Title: ftsX Cell division protein FtsX, Escherichia coli

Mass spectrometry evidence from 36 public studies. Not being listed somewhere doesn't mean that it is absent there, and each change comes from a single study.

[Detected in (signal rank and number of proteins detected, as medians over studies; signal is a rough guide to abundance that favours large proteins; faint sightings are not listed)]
* cultured cells (Escherichia coli with Escherichia virus T7) [rank 970 of 2700 (1 study)]
* biofilm [rank 1100 of 2100 (2 studies)]
* cultured cells [rank 1100 of 2100 (28 studies, middle half 970 to 1300)]
* cultured cells (Escherichia coli with Escherichia phage hildybeyeler) [rank 1500 of 2400 (1 study)]

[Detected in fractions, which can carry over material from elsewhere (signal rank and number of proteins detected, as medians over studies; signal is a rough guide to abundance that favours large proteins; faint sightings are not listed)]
* cultured cells, membrane vesicles, gradient fraction 4 [rank 200 of 2000 (1 study)]
* cultured cells, membrane vesicles, gradient fraction 5 [rank 200 of 2000 (1 study)]
* cultured cells, membrane vesicles, gradient fraction 6 [rank 250 of 2000 (1 study)]
* cultured cells, membrane vesicles, gradient fraction 3 [rank 240 of 1600 (1 study)]
* cultured cells, membranes [rank 280 of 1600 (2 studies, 250 to 320)]
* cultured cells, membrane vesicles, gradient fraction 7 [rank 340 of 2000 (1 study)]
* cultured cells, membrane vesicles, gradient fraction 11 [rank 420 of 1900 (1 study)]
* cultured cells, membrane vesicles, gradient fraction 8 [rank 500 of 2000 (1 study)]

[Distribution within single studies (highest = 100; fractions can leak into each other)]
* fractions of cultured cells: membrane vesicles, gradient fraction 4 100, membrane vesicles, gradient fraction 5 88, membrane vesicles, gradient fraction 3 78, membrane vesicles, gradient fraction 6 70, down to membrane vesicles 32
* fractions of cultured cells: Tris/SDS-soluble fraction 100, Tris/Triton X-100-soluble fraction 86

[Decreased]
* Escherichia coli BW25113 cells grown anaerobically in LB with nitrate | 2,2'-dipyridyl (iron chelation) vs no chelator, in tusA deletion | quantified only in ΔtusA (n=3)

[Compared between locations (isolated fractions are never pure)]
* Escherichia coli K-12 MG1655 cells grown in LB to early stationary phase | Tris/Triton X-100-soluble fraction vs Tris-soluble fraction | quantified only in Triton-soluble (n=3)
* Escherichia coli K-12 MG1655 cells grown in LB to early stationary phase | Tris/SDS-soluble fraction vs Tris-soluble fraction | quantified only in SDS-soluble (n=3)